**Probable hemagglutinin (PA0041), Pseudomonas aeruginosa**

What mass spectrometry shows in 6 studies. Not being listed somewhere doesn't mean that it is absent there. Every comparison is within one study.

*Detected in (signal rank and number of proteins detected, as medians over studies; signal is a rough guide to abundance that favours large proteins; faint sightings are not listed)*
  cultured cells (Pseudomonas aeruginosa with Pseudomonas phage phiKZ)  no. 620 of 3300 (1 study)
  cultured cells  no. 2700 of 3900 (3 studies, 520 to 2800)

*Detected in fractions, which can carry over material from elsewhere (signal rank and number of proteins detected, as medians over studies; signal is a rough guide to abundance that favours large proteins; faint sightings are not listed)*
  cultured cells, extracellular vesicles  no. 200 of 1200 (1 study)

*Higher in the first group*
  carbenicillin (4 h) vs untreated 4 h control — Pseudomonas aeruginosa clinical isolate LESB58 grown in cation-adjusted Mueller-Hinton broth — 5.8-fold (n=4)

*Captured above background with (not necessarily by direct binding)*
  heme probe IW02 vs DMSO — probe-labelled, biotin-enriched proteins from Pseudomonas aeruginosa PAO1 cells — 2.7-fold (n=4)